== DNAJC19 – DnaJ (Hsp40) homolog, subfamily C, member 19, Equus caballus ==

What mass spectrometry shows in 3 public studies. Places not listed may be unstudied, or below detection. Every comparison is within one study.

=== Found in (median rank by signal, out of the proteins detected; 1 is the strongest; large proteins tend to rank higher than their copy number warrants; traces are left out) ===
* right ventricle	rank 1400 of 4600 (1 study)
* left ventricle	rank 1500 of 3600 (2 studies, 1300 to 1600)
* left atrium	rank 1500 of 3100 (3 studies, 650 to 1800)
* right atrium	rank 1800 of 3900 (2 studies, 1800 to 1900)